**PF3D7_1007900, Eukaryotic translation initiation factor 3 subunit D in Plasmodium falciparum**

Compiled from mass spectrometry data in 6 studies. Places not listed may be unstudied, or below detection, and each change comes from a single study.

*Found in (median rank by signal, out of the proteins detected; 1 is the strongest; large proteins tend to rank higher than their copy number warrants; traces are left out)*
• asexual blood stage (Plasmodium falciparum with Homo sapiens): no. 310 of 5900 (1 study)
• cultured cells (Plasmodium falciparum with Homo sapiens): no. 200 of 2500 (1 study)
• cultured cells: no. 280 of 3500 (3 studies, 240 to 760)
• gametocytes: no. 310 of 4300 (1 study)
• stage V gametocytes: no. 540 of 2300 (1 study)